# Hepatocyte growth factor receptor (Met) in Mus musculus

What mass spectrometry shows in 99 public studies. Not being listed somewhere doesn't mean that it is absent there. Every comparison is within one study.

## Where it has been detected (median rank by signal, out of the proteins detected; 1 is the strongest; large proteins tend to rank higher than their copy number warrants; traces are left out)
* bronchoalveolar lavage fluid | rank 470 of 1900 (2 studies, 450 to 490)
* B16 cells | rank 960 of 5600 (1 study)
* KP-1 cells | rank 830 of 3600 (1 study)
* KPK cells | rank 910 of 3700 (1 study)
* ML-1 cells | rank 1400 of 7000 (1 study)
* blood plasma | rank 600 of 1200 (4 studies, 590 to 1100)
* blood serum | rank 500 of 790 (2 studies, 290 to 710)
* pancreatic cancer cells | rank 1500 of 7100 (1 study)
* podocytes | rank 2100 of 7400 (1 study)
* urine | rank 1200 of 2000 (1 study)
* lung tumor | rank 2000 of 5500 (1 study)
* pelvis | rank 2200 of 6100 (1 study)
* lung fibroblasts | rank 2600 of 7100 (1 study)
* Hepa 1-6 cells | rank 2800 of 7800 (1 study)
* colon epithelial cells | rank 2600 of 6800 (3 studies, 2600 to 3300)
* LM3 cells | rank 2400 of 5800 (1 study)
* forearm bone | rank 2800 of 6400 (1 study)
* subcutaneous adipose tissue | rank 3500 of 8700 (1 study)
* femur | rank 3000 of 6200 (1 study)
* cortical neurons | rank 3100 of 6000 (5 studies, 1900 to 4000)
* kidney | rank 3100 of 5800 (13 studies, middle half 2400 to 3100)
* tenocytes | rank 3300 of 6200 (1 study)
* mIMCD3 cells | rank 3100 of 5400 (1 study)
* brown adipose tissue | rank 3400 of 6300 (2 studies, 2900 to 3800)
* cortico-hippocampal neurons | rank 2600 of 3800 (1 study)
* liver | rank 3400 of 6200 (22 studies, middle half 2500 to 4000)
* visceral adipose tissue | rank 4000 of 8700 (1 study)
* muscle stem cells | rank 3600 of 6900 (1 study)
* quadriceps muscle | rank 2800 of 4000 (1 study)
* B16-F10 cells | rank 3900 of 7400 (1 study)
* small intestine | rank 3700 of 6900 (1 study)
* brain | rank 4000 of 7700 (4 studies, 2100 to 5500)
* iKras PDAC cells | rank 3300 of 5100 (1 study)
* cortical neurons (Mus musculus with West Nile virus) | rank 3300 of 4800 (1 study)
* MEF cells | rank 3500 of 5100 (1 study)
* primary neurons | rank 4700 of 9200 (1 study)
* spinal cord neural stem cells | rank 3600 of 5400 (1 study)
* kidney tubules | rank 4000 of 6100 (2 studies, 3600 to 4400)
* blood myeloid cells | rank 4100 of 6000 (1 study)
* embryonic fibroblasts | rank 4500 of 7300 (2 studies, 3800 to 5300)
* hepatocytes | rank 4700 of 7700 (2 studies, 4000 to 5300)
* somites | rank 4700 of 7500 (1 study)
* intestine | rank 5400 of 8000 (1 study)
* hepatoma cells | rank 5800 of 8600 (1 study)

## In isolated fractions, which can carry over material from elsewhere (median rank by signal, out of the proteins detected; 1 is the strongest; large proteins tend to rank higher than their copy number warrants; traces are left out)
* B16-F1 cells, extracellular vesicles | rank 74 of 1500 (1 study)
* B16-F10 cells, extracellular vesicles | rank 77 of 1400 (2 studies, 43 to 110)
* pancreatic cancer cells, cell surface | rank 77 of 590 (1 study)
* embryonic fibroblasts, cell surface | rank 81 of 570 (1 study)
* 8661 pancreatic cancer cells, culture medium | rank 220 of 2600 (1 study)
* B16-F1R2 cells, extracellular vesicles | rank 210 of 1500 (1 study)
* 9091 pancreatic cancer cells, culture medium | rank 300 of 2700 (1 study)
* Tm1 cells, culture medium | rank 270 of 940 (1 study)
* cancer-associated fibroblasts, culture medium | rank 550 of 3400 (1 study)
* pancreatic cancer cells, culture medium | rank 550 of 2800 (1 study)
* reprogrammed hepatocytes, culture medium | rank 490 of 1700 (1 study)

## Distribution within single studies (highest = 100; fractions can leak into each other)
* kidney 100, liver 66, brain 35
* kidney 100, liver 80, brain 48
* fractions of 4T1 cells: motile vesicles 100, small extracellular vesicles 61, blebbisomes 31, 2800 g pellet 21, down to large extracellular vesicles 15

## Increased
* GATA-2 -77 enhancer mutant vs wild type [FACS-sorted blood progenitor cells from mice]: 3.2-fold (n=3)
* wild-type C. rodentium-attached cells (6 dpi) vs uninfected [EpCAM+ colonic epithelial cells sorted from distal colon of C57BL/6 mice]: 1.4-fold (n=3)
* CRM12 C. rodentium-attached cells (6 dpi) vs uninfected [EpCAM+ colonic epithelial cells sorted from distal colon of C57BL/6 mice]: 1.3-fold (n=3)
* 4 weeks vs 1 week of age [kidney of C57BL/6J mice]: 1.6-fold (n=10)
* NPLC0393 vs no NPLC0393, both with CCl4 [liver of male C57BL/6 mice]: 1.4-fold (n=3)
* Neisseria OMVs (50 µg/mL, 24 h) vs PBS [mouse macrophages in culture]: 2.9-fold (n=3)
* osmotic stress (sucrose 450 mosm/L, 24 h) vs control medium, both Bpgm knockdown [mouse embryonic fibroblast (MEF) cells]: 1.6-fold (n=5)

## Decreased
* trametinib plus nintedanib (3 days) vs untreated [secreted proteins in concentrated culture supernatant of mouse 9091 pancreatic cancer cells]: 2.8-fold (n=3)
* trametinib plus nintedanib (7 days) vs untreated [secreted proteins in concentrated culture supernatant of mouse 9091 pancreatic cancer cells]: 2.6-fold (n=3)
* LPS (48 h) vs unchallenged, mannose receptor knockout mice [bronchoalveolar lavage fluid of mice]: 1.7-fold
* Elp3 knockout vs control, both with 50 nM rapamycin [mouse EPP2 pancreatic cancer cells with doxycycline-induced Cas9]: 1.6-fold (n=5)
* 50 nM rapamycin (40 h) vs DMSO in Ctu1 knockout cells [mouse EPP2 pancreatic cancer cells with doxycycline-induced Cas9]: 1.6-fold (n=5)
* 50 nM rapamycin (40 h) vs DMSO in Elp3 knockout cells [mouse EPP2 pancreatic cancer cells with doxycycline-induced Cas9]: 1.7-fold (n=5)
* ethanol vs untreated, in wild-type cells [mouse kidney medullary (KM) cells]: quantified only in WT untreated (n=3)
* CGI-58 ASO vs control ASO, both on CDAHFD [liver of mice fed a choline-deficient, L-amino acid-defined, high-fat diet]: 1.6-fold (n=6)
* CCl4 vs olive oil control [liver of male C57BL/6 mice]: 1.7-fold (n=3)
* liver-specific Lonp1 knockout vs wild type [liver of mice]: 3.6-fold (n=3)
* hepatocyte-specific Atg7 knockout vs control [cytoplasmic fraction of livers from 3-month-old C57BL/6 mice]: 2.8-fold
* tirapazamine-resistant subline (kept in 5 µM tirapazamine) vs parental line [mouse MH22a hepatoma cells]: 1.6-fold (n=3)
* BB94 vs DMSO [conditioned medium of cultured pancreatic cancer cells derived from KPCP mouse tumors]: 2.3-fold (n=3)
* imiquimod with vehicle gel vs vehicle gel only [back skin of adult mice]: 1.6-fold (n=6)

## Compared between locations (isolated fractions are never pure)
* MoVes vs small EVs [extracellular vesicles from mouse 4T1 breast cancer cells]: 1.7-fold higher (n=3)
* MoVes vs large EVs [extracellular vesicles from mouse 4T1 breast cancer cells]: 5.7-fold higher (n=3)
* kidney vs brain [Mus musculus]: 2.8-fold higher (n=2)
* kidney vs brain [Mus musculus]: 2-fold higher (n=2)
* liver vs brain [Mus musculus]: 1.9-fold higher (n=2)
* liver vs brain [Mus musculus]: 1.6-fold higher (n=2)
* somites vs anterior PSM at timepoint 2 [Mus musculus]: 3.3-fold higher (n=4)

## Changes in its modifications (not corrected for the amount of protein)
* T975 phosphorylation (P16056): 32 °C vs 37 °C, both in 350 mOsm/l medium [quiescent primary lung fibroblasts from mice, grown to confluence in culture]: 1.5-fold lower (n=2)
* Y1232 phosphotyrosine (P16056): Fgfr2 lacking exon 18 vs full-length Fgfr2 [mouse NMuMG mammary epithelial cells stably expressing the indicated construct]: 3.4-fold lower (n=3)